**Pseudomonas putida Carbon-nitrogen hydrolase family protein (PP_0859)**

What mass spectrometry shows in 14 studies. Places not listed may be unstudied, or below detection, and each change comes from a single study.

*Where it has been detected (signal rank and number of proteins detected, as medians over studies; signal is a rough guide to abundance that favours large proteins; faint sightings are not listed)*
* cultured cells	no. 1100 of 2000 (14 studies, middle half 1000 to 1100)

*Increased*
* cells of engineered Pseudomonas putida KT2440 strains | evolved strain LSM1 vs parental strain JE3692, both in glucose minimal medium | 2.5x (n=4)

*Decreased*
* Pseudomonas putida KT2440 strain HGL0496 cultured in M9 glucose medium | isoprenol vs no isoprenol | 1.7x (n=3)
* Pseudomonas putida KT2440 strain HGL0500 cultured in M9 glucose medium | isoprenol vs no isoprenol | 1.8x (n=3)
* Pseudomonas putida KT2440 strain HGL0638 cultured in M9 glucose medium | isoprenol vs no isoprenol | 2.8x (n=3)
* Pseudomonas putida KT2440 CRISPRi strains engineered for isoprenol production | CRISPRi PP_0751+PP_4191 vs control strain | 2x (n=3)
* genome-reduced Pseudomonas putida KT2440 SEM1.4 cells grown on acetate minimal medium | acetate-evolved clone vs parental strain, both grown in 100 mM acetate | 3.3x (n=4)